Rpl19 – Large ribosomal subunit protein eL19 in Rattus norvegicus

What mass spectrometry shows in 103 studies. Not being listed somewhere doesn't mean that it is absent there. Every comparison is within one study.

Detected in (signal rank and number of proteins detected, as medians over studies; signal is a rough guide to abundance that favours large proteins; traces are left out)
* cultured neuronal cells; #110 of 6300 (1 study)
* submandibular gland; #200 of 4700 (1 study)
* INS-1 cells; #230 of 5000 (1 study)
* lung; #260 of 5100 (3 studies, 150 to 440)
* glomerulus; #360 of 6200 (1 study)
* thymus; #290 of 3800 (1 study)
* spleen; #240 of 2600 (1 study)
* INS-1 832/13 cells; #280 of 3200 (1 study)
* bone marrow mesenchymal stromal cells; #430 of 7300 (1 study)
* kidney tubules; #390 of 5900 (1 study)
* C6 cells; #210 of 1300 (1 study)
* atrial cardiomyocytes; #430 of 4400 (1 study)
* skeletal muscle; #340 of 2600 (2 studies, 250 to 430)
* RCS cells; #390 of 3400 (1 study)
* periodontal ligament; #170 of 600 (1 study)
* testis; #390 of 3000 (4 studies, 170 to 440)
* spermatids; #500 of 4200 (1 study)
* kidney; #520 of 4000 (6 studies, 270 to 1500)
* INS-1E cells; #670 of 6300 (2 studies, 260 to 1100)
* spermatocytes; #620 of 4300 (1 study)
* PC12 cells; #590 of 3600 (3 studies, 280 to 720)
* left ventricle; #730 of 5400 (1 study)
* liver; #580 of 3300 (12 studies, middle half 400 to 880)
* muscle; #410 of 1400 (1 study)
* astrocytes; #660 of 3700 (1 study)
* cortical neurons; #760 of 4700 (1 study)
* cardiac fibroblasts; #590 of 2800 (1 study)
* nucleus accumbens; #880 of 5900 (2 studies, 430 to 1300)
* NR8383 cells; #720 of 3600 (2 studies, 620 to 820)
* primary hepatocytes; #570 of 2200 (1 study)
* cardiomyocytes; #730 of 3500 (4 studies, 580 to 1500)
* right ventricle; #690 of 3200 (2 studies, 560 to 830)
* cerebellum molecular layer; #890 of 5100 (1 study)
* heart primordium; #1100 of 7200 (1 study)
* cardiomyocyte-neuron co-culture; #670 of 2500 (1 study)
* right atrium; #1000 of 5700 (1 study)
* neurointermediate lobe of pituitary; #1200 of 7400 (2 studies, 850 to 1500)
* cerebral cortex; #880 of 3900 (1 study)
* left atrium; #1100 of 5600 (1 study)
* oligodendrocyte precursor cells; #850 of 3400 (1 study)
* primitive heart tube; #1300 of 7100 (1 study)
* cerebellar white matter; #1100 of 4900 (1 study)
* trigeminal ganglion; #1100 of 4800 (1 study)
* heart ventricle; #790 of 2100 (1 study)
* liver microtissues; #510 of 880 (1 study)
* brain; #950 of 3000 (8 studies, middle half 740 to 1200)
* Sertoli cells; #1200 of 4400 (1 study)
* lateral septum; #1100 of 3800 (1 study)
* heart; #1000 of 3100 (12 studies, middle half 680 to 1200)
* hippocampus; #1300 of 4600 (8 studies, middle half 810 to 1700)
* bronchoalveolar lavage fluid; #660 of 1100 (1 study)
* prostate; #1200 of 3900 (1 study)
* biotube graft; #810 of 1600 (1 study)
* heart left ventricle; #1200 of 3300 (4 studies, 910 to 2000)
* ovary; #1000 of 2400 (1 study)
* medial prefrontal cortex; #1500 of 4500 (1 study)
* spinal cord; #1600 of 5500 (4 studies, 560 to 2900)
* colon; #960 of 1800 (1 study)
* ependymal cells; #780 of 1100 (1 study)
* frontal cortex; #2000 of 5800 (2 studies, 1900 to 2100)
* neocortex; #1500 of 3300 (1 study)
* cochlea; #1300 of 2000 (1 study)
* medial amygdala; #2600 of 4500 (1 study)

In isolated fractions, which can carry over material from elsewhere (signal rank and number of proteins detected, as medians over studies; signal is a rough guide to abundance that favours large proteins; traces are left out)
* INS-1E cells, membranes; #190 of 9300 (1 study)
* INS-1E cells, nucleus; #200 of 9300 (1 study)
* liver, microsomes; #160 of 5400 (1 study)
* forebrain, nucleus; #100 of 850 (1 study)
* spermatids, manchette; #270 of 1700 (1 study)
* brain, synaptic vesicles; #420 of 3200 (1 study)
* INS-1E cells, cytoplasm; #630 of 6800 (1 study)
* L6 myoblasts, membranes; #640 of 6200 (1 study)
* right ventricle, mitochondria; #600 of 2500 (1 study)
* cultured neuronal cells, culture medium; #840 of 2900 (1 study)

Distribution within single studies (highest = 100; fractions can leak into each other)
* left ventricle 100, right ventricle 79, right atrium 58, left atrium 49
* liver 100, spleen 59, kidney 40, skeletal muscle 36, down to brain 24
* liver 100, testis 67, kidney 62, brain 35
* fractions of INS-1E cells: nucleus 100, membranes 63, whole 43, cytoplasm 20

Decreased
* 3 days of differentiation vs undifferentiated myoblasts, in membrane-enriched fraction of rat L6 myoblast cell line differentiated into myotubes: 1.7× (n=3)
* 7-day myotubes vs undifferentiated myoblasts, in membrane-enriched fraction of rat L6 myoblast cell line differentiated into myotubes: 1.7× (n=3)

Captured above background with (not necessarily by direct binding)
* PDE3A1-mCherry pull-down vs mCherry alone, in RFP-Trap pull-downs from neonatal rat ventricular myocytes: quantified only in PDE3A1 bait (n=3)

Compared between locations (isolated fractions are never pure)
* brain vs liver, in Rattus norvegicus: 3× lower (n=3)
* C6 glioma cells vs astrocytes, in Rattus norvegicus: 1.5× lower (n=11)
* defect callus with scaffold vs contralateral bone, diabetic rats, 21 days, in femoral bone tissue of rats: 1.8× higher (n=4)
* cytoplasm vs total lysate, in Rattus norvegicus INS-1E cells: 2.4× lower (n=3)
* nucleus vs total lysate, in Rattus norvegicus INS-1E cells: 2.3× higher (n=3)
* kidney vs liver, in Rattus norvegicus: 1.7× lower (n=3)
* left atrium vs left ventricle, in heart tissue of rats: 1.9× lower (n=3)
* liver vs brain, in Rattus norvegicus: 4× higher (n=8, technical repeats)
* lung vs kidney, in Rattus norvegicus: 1.6× lower (n=4)
* skeletal muscle vs liver, both fresh frozen, in Rattus norvegicus: 2.6× lower (n=4)
* testis vs liver, both fresh frozen, in Rattus norvegicus: 2.2× lower (n=4)